Mus musculus Tagln3 – Transgelin-3 [Q9R1Q8]

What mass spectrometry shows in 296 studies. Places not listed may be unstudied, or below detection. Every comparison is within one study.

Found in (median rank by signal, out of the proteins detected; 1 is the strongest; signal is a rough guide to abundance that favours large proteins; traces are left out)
  peripheral nerve | #98 of 2900 (1 study)
  frontal cortex | #150 of 4200 (3 studies, 90 to 270)
  hippocampal graft (Homo sapiens with Mus musculus) | #220 of 7600 (1 study)
  ventral tegmental area | #170 of 3200 (1 study)
  prefrontal cortex | #230 of 5600 (4 studies, 190 to 270)
  corpus callosum | #240 of 5100 (2 studies, 180 to 300)
  spinal cord | #190 of 3300 (6 studies, 140 to 420)
  hypothalamus | #200 of 3600 (10 studies, middle half 120 to 260)
  cerebellum | #200 of 3400 (13 studies, middle half 170 to 260)
  cerebral cortex | #240 of 4400 (16 studies, middle half 210 to 350)
  thalamus | #280 of 5200 (2 studies, 250 to 310)
  motor cortex | #180 of 2100 (1 study)
  striatum | #270 of 4700 (11 studies, middle half 220 to 350)
  brain | #270 of 4400 (47 studies, middle half 210 to 460)
  cultured hippocampal neurons | #300 of 4400 (1 study)
  olfactory bulb | #270 of 3600 (3 studies, 230 to 690)
  hippocampus | #290 of 4000 (50 studies, middle half 200 to 400)
  astrocytes | #380 of 6800 (2 studies, 370 to 400)
  dentate gyrus | #290 of 3800 (2 studies, 210 to 360)
  small cell lung cancer cells | #360 of 5700 (1 study)
  embryonic cerebral cortex | #380 of 6200 (2 studies, 260 to 500)
  cortex | #250 of 2500 (5 studies, 140 to 420)
  cortico-hippocampal neurons | #310 of 3800 (1 study)
  medial prefrontal cortex | #280 of 2400 (1 study)
  brainstem | #400 of 5000 (2 studies, 360 to 440)
  Purkinje cells | #310 of 2600 (1 study)
  midbrain | #450 of 5100 (1 study)
  medial forebrain bundle | #270 of 1500 (1 study)
  nucleus accumbens | #300 of 1700 (4 studies, 260 to 360)
  sciatic nerve | #600 of 6400 (5 studies, 95 to 1000)
  caudate putamen | #290 of 1500 (1 study)
  ventral mesencephalon | #290 of 1500 (1 study)
  T cells | #520 of 4500 (2 studies, 220 to 810)
  forebrain | #540 of 4700 (2 studies, 190 to 890)
  dentate gyrus granule cell layer | #490 of 3700 (1 study)
  hippocampal CA pyramidal cell layer | #490 of 3800 (1 study)
  Th2 cells | #690 of 7100 (1 study)
  neural retina | #650 of 6200 (2 studies, 300 to 1000)
  cortical neurons | #580 of 4900 (9 studies, middle half 560 to 890)
  embryo head | #750 of 7400 (1 study)
  cortical neurons (Mus musculus with West Nile virus) | #630 of 4800 (1 study)
  neocortex | #700 of 5100 (1 study)
  retina | #650 of 3800 (14 studies, middle half 570 to 800)
  hippocampal slice culture | #440 of 1800 (1 study)
  neural progenitor cells | #750 of 4600 (2 studies, 670 to 840)
  inhibitory forebrain neurons | #680 of 3800 (1 study)
  Th17 cells | #620 of 3100 (1 study)
  primary neurons | #800 of 5000 (2 studies, 590 to 1000)
  brain interstitial fluid | #250 of 510 (1 study)
  dorsal root ganglion | #1000 of 7900 (3 studies, 670 to 1200)
  neuroblastoma tumor | #1000 of 8200 (2 studies, 1000 to 1100)
  suprachiasmatic nucleus | #450 of 1500 (1 study)
  mixed forebrain culture | #740 of 3300 (1 study)
  circle of Willis | #870 of 4000 (1 study)
  hippocampal neurons | #1200 of 7300 (2 studies, 1000 to 1300)
  cerebral microvessels | #770 of 2300 (1 study)
  lung tumor | #1100 of 4400 (1 study)
  cortical cultures (Mus musculus with Human alphaherpesvirus 1) | #1100 of 4100 (1 study)
  cortical cultures | #940 of 2700 (2 studies, 750 to 1100)
  Neuro-2a cells | #1600 of 6900 (3 studies, 310 to 2600)
  neural stem cells | #1600 of 6200 (2 studies, 1500 to 1800)
  cerebrospinal fluid | #1100 of 1900 (3 studies, 1000 to 1300)
  microglia | #2300 of 6100 (6 studies, 780 to 4000)
  cortical GFP-negative cells | #1900 of 3900 (2 studies, 1500 to 2200)
  forebrain excitatory neurons | #2000 of 4700 (1 study)
  brain endothelial cells | #2500 of 5500 (3 studies, 2200 to 2500)
  quadriceps muscle | #2200 of 4000 (1 study)
  spinal cord stem cell cultures | #2400 of 4900 (1 study)
  skeletal muscle | #3100 of 7500 (2 studies, 1600 to 4500)
  lung | #3300 of 8400 (3 studies, 1700 to 4200)
  GT1-7 cells | #2500 of 3700 (1 study)
  bone marrow-derived macrophages | #3200 of 6100 (1 study)
  large intestine | #3600 of 7300 (1 study)
  diaphragm | #3600 of 6100 (1 study)
  intestine | #4100 of 7800 (2 studies, 2900 to 5300)
  pluripotent stem cells | #3900 of 7000 (1 study)
  embryonic stem cells | #4200 of 7200 (3 studies, 2200 to 4900)
  somites | #4300 of 7500 (1 study)
  gonadal white adipocytes | #4400 of 7600 (1 study)
  anterior presomitic mesoderm | #4500 of 7500 (1 study)
  stomach | #4600 of 7700 (2 studies, 4300 to 4800)
  cortical astrocytes | #4200 of 6500 (1 study)
  small intestine | #4400 of 6900 (1 study)
  spinal cord macrophages | #5200 of 8400 (1 study)
  posterior presomitic mesoderm | #5100 of 7400 (1 study)
  MIN6 cells | #5700 of 8300 (1 study)

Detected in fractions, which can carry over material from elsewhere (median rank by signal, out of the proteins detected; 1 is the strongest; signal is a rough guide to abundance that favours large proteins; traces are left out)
  inferior colliculus, synaptosome-enriched P2 fraction | #180 of 4700 (1 study)
  hippocampus, cytosol | #250 of 7800 (1 study)
  brain, synaptoneurosomes | #210 of 4300 (1 study)
  cortical neuron neurites, neurites | #260 of 4500 (1 study)
  hippocampus, soluble fraction | #170 of 1500 (1 study)
  cerebral cortex, cytosol | #390 of 8200 (1 study)
  striatum, synaptosomes | #410 of 7800 (1 study)
  cerebral cortex, synaptic fraction | #210 of 1700 (1 study)
  brain, synaptosomes | #240 of 1800 (1 study)
  brain and spinal cord, myelin | #370 of 4400 (1 study)
  brain, synaptic vesicles | #320 of 3100 (1 study)
  hippocampus, synaptosomes | #370 of 3900 (6 studies, 270 to 1000)
  spinal cord, insoluble fraction | #370 of 3800 (1 study)
  synaptosomes | #300 of 2300 (2 studies, 270 to 330)
  striatum synaptosomes, synaptosomes | #340 of 2500 (1 study)
  striatum, synaptic membranes | #330 of 2400 (1 study)
  cortical neuron soma, soma | #540 of 5800 (1 study)
  cerebral cortex, synaptoneurosomes | #560 of 5500 (2 studies, 250 to 860)
  frontal cortex, synaptosomes | #450 of 3000 (1 study)
  brain, mitochondria | #400 of 2400 (3 studies, 260 to 480)
  cerebellum, synaptic membranes | #460 of 3000 (1 study)
  cerebral cortex, synaptic membranes | #280 of 1100 (1 study)
  cerebral cortex, synaptosomes | #680 of 6400 (2 studies, 280 to 1100)
  brain, membranes | #540 of 3700 (4 studies, 130 to 760)
  cortical neurons, axons | #310 of 1100 (1 study)
  hippocampus, FACS-sorted mossy fiber synaptosomes | #480 of 2400 (1 study)
  hippocampus, P2 membrane fraction | #550 of 2900 (1 study)
  cortical cultures, culture medium (Mus musculus with Human alphaherpesvirus 1) | #520 of 2600 (1 study)
  cortical cultures, culture medium | #580 of 2500 (1 study)
  brain, extracellular vesicles | #850 of 3700 (1 study)
  brain microvessels, microvascular fragments | #1500 of 9100 (1 study)

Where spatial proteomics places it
  actin-binding proteins | cortical neurons, primary neurons

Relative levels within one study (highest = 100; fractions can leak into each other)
  brain 100, kidney 11, liver 7
  microglia 100
  brain 100, kidney 12, liver 9
  brain 100, large intestine 4, stomach 3, subcutaneous white adipose tissue 2
  dorsal spinal cord 100, sciatic nerve 37, dorsal root ganglion 19, paw skin 6
  cerebellum 100, tectum 78, striatum 76, septum 74, down to olfactory bulb 48

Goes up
  4 weeks vs 1 week of age — brain of C57BL/6J mice — 2.2-fold (n=9)
  Lsd1 knockout vs wild type — mouse CCE embryonic stem cells — 1.7-fold (n=4)
  96 h vs 0 h — mouse embryonic stem cell-derived gastruloids — quantified only in 96 h (n=3)
  120 h vs 0 h — mouse embryonic stem cell-derived gastruloids — quantified only in 120 h (n=3)
  4 weeks vs 1 week of age — kidney of C57BL/6J mice — 2-fold (n=10)
  hepatocyte-specific Atg7 knockout vs control — cytoplasmic fraction of livers from 3-month-old C57BL/6 mice — 14-fold
  fast food-mimicking diet vs low-fat diet, both at 22 °C for 24 weeks — liver of adult male mice — 1.9-fold (n=6)
  E15.5 vs E14 — neocortex lysate of CD-1 mice — 1.6-fold (n=3)
  14-week-old vs 4-week-old females — sciatic nerve of C57BL/6J mice — 2-fold (n=3)

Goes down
  activated vs naive — primary B cells from mouse lymph nodes — 4.5-fold (n=3)
  XO vs XX wild type — female 1.8 XX mouse embryonic stem cells — 2.3-fold (n=6)
  wild-type LSD1 rescue vs Lsd1 knockout — mouse CCE embryonic stem cells — 1.5-fold (n=4)
  catalytic-mutant LSD1 (A540E/K662A) rescue vs Lsd1 knockout — mouse CCE embryonic stem cells — 1.6-fold (n=4)
  Sindbis-eGFP vector (72 h) vs PBS injection — organotypic hippocampal slice cultures from C57BL/6 mouse pups — 1.7-fold (n=6)
  cisplatin-treated repopulating lesions vs vehicle-treated central lesions — microdissected small cell lung cancer tumor areas from formalin-fixed lungs of RPF genetically engineered mice — 5.6-fold (n=4)
  Mfn2 knockout vs control, at 8 weeks — YFP-high sorted Purkinje neurons of mice — 1.7-fold (n=3)
  imiquimod with vehicle gel vs vehicle gel only — back skin of adult mice — 2.2-fold (n=6)

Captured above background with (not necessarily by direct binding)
  APEX2 labeling vs APEX2-negative control — streptavidin pull-downs from medial forebrain bundle of adult mice with APEX2 expressed in dopaminergic neurons — 13-fold (n=4)
  APEX2 labeling vs APEX2-negative control — streptavidin pull-downs from striatum of adult mice with APEX2 expressed in dopaminergic neurons — 59-fold (n=4)
  Anxa1-Cre APEX2 pull-down vs Cre-negative control, Lrrk2 G2019S vehicle — streptavidin pull-downs of APEX2-biotinylated proteins from the striatum of adult mice with Anxa1-Cre-targeted dopamine axons — 6.5-fold (n=3)
  APEX2 labeling vs APEX2-negative control — streptavidin pull-downs from ventral midbrain of adult mice with APEX2 expressed in dopaminergic neurons — 12-fold (n=4)

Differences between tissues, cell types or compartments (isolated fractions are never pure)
  MDVs vs parental mitochondria, PINK1 wild-type — Mus musculus brain — 8.1-fold lower (n=3)
  pericentric heterochromatin vs whole nuclei, brain — Mus musculus brain — quantified only in brain nuclei (n=3)
  brain capillary fraction vs whole brain lysate — Mus musculus — 3.1-fold lower (n=4)
  isolated brain endothelial cells vs full brain tissue — Mus musculus — 19-fold lower (n=4)
  cerebellum vs hippocampus, males — Mus musculus synaptic membranes — 2.6-fold higher (n=4)
  GFP-positive interneurons vs GFP-negative cells, both from sham mice — Mus musculus — 2.5-fold higher (n=6)
  GFP-positive interneurons vs GFP-negative cells, both sham — Mus musculus — 1.7-fold higher (n=6)
  dorsal spinal cord vs dorsal root ganglia — Mus musculus — 5.3-fold higher (n=6)
  heart vs skeletal muscle — Mus musculus — 1.5-fold higher (n=4)
  kidney vs brain — Mus musculus — 9.2-fold lower (n=2)
  kidney vs brain — Mus musculus — 8.5-fold lower (n=2)
  liver vs brain — Mus musculus — 14-fold lower (n=2)
  liver vs brain — Mus musculus — 11-fold lower (n=2)
  pDC vs cDC1 — Mus musculus — 2.5-fold higher (n=4)
  pDC vs cDC2 — Mus musculus — 16-fold higher (n=4)

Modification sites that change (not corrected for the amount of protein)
  S163 phosphorylation (Q9R1Q8): high KCl (56 mM, 5 min) vs low KCl (5.6 mM, 5 min) — cultured hippocampal neurons from mouse embryos (DIV21) — 2.4-fold higher (n=4)
  S163 phosphorylation (Q9R1Q8): pilocarpine-induced status epilepticus vs mock treatment, both 4 h after, diazepam given to both — hippocampus of adult male C57BL/6N mice — 1.3-fold lower (n=4)
  Y8 phosphorylation (Q9R1Q8): wild-type ULK1 vs kinase-dead ULK1 — mouse embryonic fibroblast lysate immobilized on beads, on-bead in vitro kinase assay — 5.4-fold higher (n=3)